**etfb.S, Electron transfer flavoprotein subunit beta in Xenopus laevis**

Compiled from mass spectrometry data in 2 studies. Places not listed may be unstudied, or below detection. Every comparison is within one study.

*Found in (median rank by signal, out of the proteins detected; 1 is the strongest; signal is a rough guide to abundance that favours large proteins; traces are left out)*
- oocytes	#1400 of 5100 (1 study)

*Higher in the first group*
- dexamethasone (48 h) vs not induced — Xenopus laevis A6-MCI kidney epithelial cells (inducible Multicilin) — 1.6x (n=3)
- dexamethasone (72 h) vs not induced — Xenopus laevis A6-MCI kidney epithelial cells (inducible Multicilin) — 1.8x (n=3)